== APOC3 (Apolipoprotein C-III), Canis lupus ==

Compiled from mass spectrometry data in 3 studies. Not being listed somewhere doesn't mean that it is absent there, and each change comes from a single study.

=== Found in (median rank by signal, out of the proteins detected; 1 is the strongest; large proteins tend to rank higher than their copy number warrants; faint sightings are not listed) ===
blood plasma; #48 of 220 (1 study)
cerebrospinal fluid; #180 of 1000 (1 study)

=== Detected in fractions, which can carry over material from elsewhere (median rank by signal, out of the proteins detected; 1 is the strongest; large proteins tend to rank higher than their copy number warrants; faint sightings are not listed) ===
cerebrospinal fluid, SEC fraction 5; #31 of 1200 (1 study)
cerebrospinal fluid, SEC fraction 4; #38 of 1100 (1 study)
cerebrospinal fluid, extracellular vesicles; #110 of 1300 (1 study)
cerebrospinal fluid, depleted of abundant proteins; #130 of 1100 (1 study)
jejunum, mucus; #600 of 3500 (1 study)
duodenum, mucus; #930 of 3300 (1 study)
ileum, mucus; #940 of 3100 (1 study)

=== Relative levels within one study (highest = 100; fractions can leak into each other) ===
fractions of cerebrospinal fluid: SEC fraction 5 100, SEC fraction 4 90, extracellular vesicles 21, depleted of abundant proteins 18, down to whole 10

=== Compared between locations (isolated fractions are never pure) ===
pooled cerebrospinal fluid from dogs; SEC fraction 3 (EV-enriched) vs intact CSF: 2.4× higher (n=3)
pooled cerebrospinal fluid from dogs; SEC fraction 3 vs SEC fraction 4: 4.8× lower (n=3)
pooled cerebrospinal fluid from dogs; SEC fraction 3 vs SEC fraction 5: 5.8× lower (n=3)